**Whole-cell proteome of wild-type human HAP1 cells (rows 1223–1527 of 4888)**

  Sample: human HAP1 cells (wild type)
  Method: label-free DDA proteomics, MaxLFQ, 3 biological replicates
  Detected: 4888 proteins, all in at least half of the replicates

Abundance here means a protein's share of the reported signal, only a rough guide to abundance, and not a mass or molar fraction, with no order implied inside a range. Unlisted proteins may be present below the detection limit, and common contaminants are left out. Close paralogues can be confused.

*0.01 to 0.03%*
  ACADM [P11310]
  ACADVL [P49748]
  AHCYL1 [O43865]
  ALDH6A1 [Q02252]
  ANKFY1 [Q9P2R3]
  AP1M1 [Q9BXS5]
  ARID1A [O14497]
  ARL1 [P40616]
  ARPC1B [O15143]
  ATOX1 [O00244]
  ATP1B3 [P54709]
  ATP5PD [O75947]
  B2M [P61769]
  BAX [Q07812]
  BLVRB [P30043]
  C1orf167 [Q5SNV9]
  CAPN2 [P17655]
  CASP3 [P42574]
  CASP6 [P55212]
  CBFB [Q13951]
  CBR1 [P16152]
  CCDC6 [Q16204]
  CD59 [P13987]
  CENPV [Q7Z7K6]
  CHMP1A [Q9HD42]
  CKMT1A [P12532]
  CMPK1 [P30085]
  CNOT1 [A5YKK6]
  COTL1 [Q14019]
  CPNE1 [Q99829]
  CPSF7 [Q8N684]
  CRABP2 [P29373]
  CRYL1 [Q9Y2S2]
  CSNK1A1 [P48729]
  CTNNB1 [P35222]
  CTNND1 [O60716]
  CTPS1 [P17812]
  CTPS2 [Q9NRF8]
  CYRIB [Q9NUQ9]
  DCAF7 [P61962]
  DDX19A [Q9NUU7]
  DDX27 [Q96GQ7]
  DDX42 [Q86XP3]
  DHFR [P00374]
  DNAJB1 [P25685]
  DNM1L [O00429]
  DNM2 [P50570]
  DPF2 [Q92785]
  EEA1 [Q15075]
  EIF1 [P41567]
  ELMO2 [Q96JJ3]
  EPB41 [P11171]
  EPPK1 [P58107]
  EXOC4 [Q96A65]
  EXOSC6 [Q5RKV6]
  FAH [P16930]
  FAM98B [Q52LJ0]
  FDXR [P22570]
  GAPVD1 [Q14C86]
  GCSH [P23434]
  GEMIN5 [Q8TEQ6]
  GNB2 [P62879]
  GNL3 [Q9BVP2]
  GRIPAP1 [Q4V328]
  GRSF1 [Q12849]
  GRWD1 [Q9BQ67]
  HACD3 [Q9P035]
  HSBP1 [O75506]
  HSPBP1 [Q9NZL4]
  IDE [P14735]
  IDH3B [O43837]
  IDH3G [P51553]
  IPO11 [Q9UI26]
  IST1 [P53990]
  KIF1A [Q12756]
  KIFBP [Q96EK5]
  KLC2 [Q9H0B6]
  KNSTRN [Q9Y448]
  LANCL1 [O43813]
  LRBA [P50851]
  LRRC47 [Q8N1G4]
  LSM12 [Q3MHD2]
  MAN2C1 [Q9NTJ4]
  MANF [P55145]
  MAT2B [Q9NZL9]
  MCMBP [Q9BTE3]
  ME1 [P48163]
  MRE11 [P49959]
  MRI1 [Q9BV20]
  MTAP [Q13126]
  MTHFD1L [Q6UB35]
  NDUFA8 [P51970]
  NDUFS2 [O75306]
  NHERF1 [O14745]
  NIPSNAP1 [Q9BPW8]
  NMD3 [Q96D46]
  NOC2L [Q9Y3T9]
  NSUN2 [Q08J23]
  NUDT11 [Q96G61]
  NUDT3 [O95989]
  NUP133 [Q8WUM0]
  NUP50 [Q9UKX7]
  NUP85 [Q9BW27]
  NUP98 [P52948]
  NXN [Q6DKJ4]
  PARN [O95453]
  PCBD1 [P61457]
  PDCD10 [Q9BUL8]
  PDCD6 [O75340]
  PDLIM5 [Q96HC4]
  PEPD [P12955]
  PFKM [P08237]
  PLPBP [O94903]
  POLR2E [P19388]
  PPA2 [Q9H2U2]
  PPP1CC [P36873]
  PPP6C [O00743]
  PPWD1 [Q96BP3]
  PRCP [P42785]
  PRPF40A [O75400]
  PSME4 [Q14997]
  PSMG2 [Q969U7]
  RAB10 [P61026]
  RAB4A [P20338]
  RAE1 [P78406]
  RAP1GDS1 [P52306]
  RFC2 [P35250]
  RFC4 [P35249]
  RHEB [Q15382]
  RNF126 [Q9BV68]
  RNPS1 [Q15287]
  RO60 [P10155]
  RPL37 [P61927]
  RRBP1 [Q9P2E9]
  RRS1 [Q15050]
  RTF1 [Q92541]
  S100A13 [Q99584]
  SART1 [O43290]
  SART3 [Q15020]
  SBDS [Q9Y3A5]
  SCAMP2 [O15127]
  SDHB [P21912]
  SERPINB9 [P50453]
  SF3B5 [Q9BWJ5]
  SLC16A1 [P53985]
  SMARCA4 [P51532]
  SMARCA5 [O60264]
  SMNDC1 [O75940]
  SNX1 [Q13596]
  SNX5 [Q9Y5X3]
  SNX6 [Q9UNH7]
  SSBP1 [Q04837]
  STAT1 [P42224]
  SUMO3 [P55854]
  SYMPK [Q92797]
  TARBP1 [Q13395]
  TBL3 [Q12788]
  TIMM44 [O43615]
  TKFC [Q3LXA3]
  TMA7 [Q9Y2S6]
  TMX1 [Q9H3N1]
  TPX2 [Q9ULW0]
  TSFM [P43897]
  TWF2 [Q6IBS0]
  TXN2 [Q99757]
  UBE2O [Q9C0C9]
  UBTF [P17480]
  UBXN7 [O94888]
  UCHL3 [P15374]
  UMPS [P11172]
  UPF1 [Q92900]
  UQCR10 [Q9UDW1]
  USP10 [Q14694]
  VAC14 [Q08AM6]
  WDR43 [Q15061]
  WDR82 [Q6UXN9]
  XPO7 [Q9UIA9]
  XRCC4 [Q13426]
  YTHDF2 [Q9Y5A9]
  ZC3H18 [Q86VM9]
  ZNF326 [Q5BKZ1]
  ZNRD2 [O60232]

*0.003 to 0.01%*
  AAGAB [Q6PD74]
  ADISSP [Q9GZN8]
  ADSS2 [P30520]
  ALDH1B1 [P30837]
  AP2S1 [P53680]
  AP3D1 [O14617]
  ARID2 [Q68CP9]
  ARL6IP1 [Q15041]
  AS3MT [Q9HBK9]
  ATP5F1EP2 [Q5VTU8]
  ATP6V1B2 [P21281]
  BAG6 [P46379]
  BOP1 [Q14137]
  C11orf98 [E9PRG8]
  CCNK [O75909]
  CFDP1 [Q9UEE9]
  CHD4 [Q14839]
  CHTOP [Q9Y3Y2]
  CNNM4 [Q6P4Q7]
  COLGALT1 [Q8NBJ5]
  CORO1B [Q9BR76]
  COX5B [P10606]
  CREB1 [P16220]
  CSTF3 [Q12996]
  CTBP1 [Q13363]
  CTNNBL1 [Q8WYA6]
  CWC15 [Q9P013]
  DBNL [Q9UJU6]
  DDI2 [Q5TDH0]
  DSP [P15924]
  DYNC1LI2 [O43237]
  DYNLL2 [Q96FJ2]
  EIF2B2 [P49770]
  EMD [P50402]
  EXOSC4 [Q9NPD3]
  EXOSC8 [Q96B26]
  EXOSC9 [Q06265]
  FAF1 [Q9UNN5]
  FAM136A [Q96C01]
  FANCI [Q9NVI1]
  FKBP5 [Q13451]
  GPD1L [Q8N335]
  GTSF1 [Q8WW33]
  HADHB [P55084]
  HEBP2 [Q9Y5Z4]
  HIBCH [Q6NVY1]
  HIP1 [O00291]
  IMPA1 [P29218]
  IMPDH1 [P20839]
  ITPA [Q9BY32]
  IWS1 [Q96ST2]
  KPNA6 [O60684]
  LSS [P48449]
  LYAR [Q9NX58]
  MAP2K2 [P36507]
  MIX23 [Q4VC31]
  MMS19 [Q96T76]
  MPHOSPH10 [O00566]
  MTA1 [Q13330]
  MTNAP1 [Q9BSJ5]
  NCKAP1 [Q9Y2A7]
  NIBAN2 [Q96TA1]
  NKRF [O15226]
  NOP56 [O00567]
  NRDC [O43847]
  NSF [P46459]
  NUP160 [Q12769]
  PALLD [Q8WX93]
  PANK4 [Q9NVE7]
  PAPSS1 [O43252]
  PCYOX1 [Q9UHG3]
  PDCD4 [Q53EL6]
  PDK1 [Q15118]
  PEX19 [P40855]
  PHPT1 [Q9NRX4]
  PITHD1 [Q9GZP4]
  PLCH1 [Q4KWH8]
  PLEKHA4 [Q9H4M7]
  POLDIP2 [Q9Y2S7]
  PPIL1 [Q9Y3C6]
  PPP3R1 [P63098]
  PQBP1 [O60828]
  PTGR1 [Q14914]
  PTPN11 [Q06124]
  PUM1 [Q14671]
  PYM1 [Q9BRP8]
  RAB3GAP1 [Q15042]
  RAB3GAP2 [Q9H2M9]
  RAD23A [P54725]
  RECQL [P46063]
  RRP1B [Q14684]
  RSF1 [Q96T23]
  RTN1 [Q16799]
  SEC24C [P53992]
  SEH1L [Q96EE3]
  SEPHS1 [P49903]
  SF3B4 [Q15427]
  SF3B6 [Q9Y3B4]
  SLC25A6 [P12236]
  SMARCC2 [Q8TAQ2]
  SMARCE1 [Q969G3]
  SMC3 [Q9UQE7]
  SORBS3 [O60504]
  STAG2 [Q8N3U4]
  TBL1XR1 [Q9BZK7]
  TECR [Q9NZ01]
  TFAM [Q00059]
  TIMM8A [O60220]
  TJP1 [Q07157]
  TNPO2 [O14787]
  TP53BP1 [Q12888]
  TRIM25 [Q14258]
  TTC1 [Q99614]
  TXLNA [P40222]
  UBA6 [A0AVT1]
  UBE2S [Q16763]
  UBQLN4 [Q9NRR5]
  UBXN1 [Q04323]
  UCHL5 [Q9Y5K5]
  VPS13C [Q709C8]
  VRK1 [Q99986]
  ZFYVE19 [Q96K21]
  ZMYND8 [Q9ULU4]